## Oryza sativa Os05g0303000 protein (Os05g0303000)

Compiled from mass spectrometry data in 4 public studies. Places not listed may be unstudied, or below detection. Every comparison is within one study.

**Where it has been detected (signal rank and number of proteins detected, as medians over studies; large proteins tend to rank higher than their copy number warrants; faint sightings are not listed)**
* shoot [no. 150 of 4300 (1 study)]
* shoot (Oryza sativa with Rhizoctonia solani) [no. 170 of 4300 (1 study)]
* seedling [no. 210 of 4200 (1 study)]
* leaf (Oryza sativa with Schizotetranychus oryzae) [no. 180 of 510 (1 study)]

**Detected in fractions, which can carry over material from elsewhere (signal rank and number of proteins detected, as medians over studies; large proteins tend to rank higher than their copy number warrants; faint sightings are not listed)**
* mature grain, starch granules [no. 72 of 1200 (1 study)]
* shoot, extracellular vesicles [no. 1100 of 3900 (1 study)]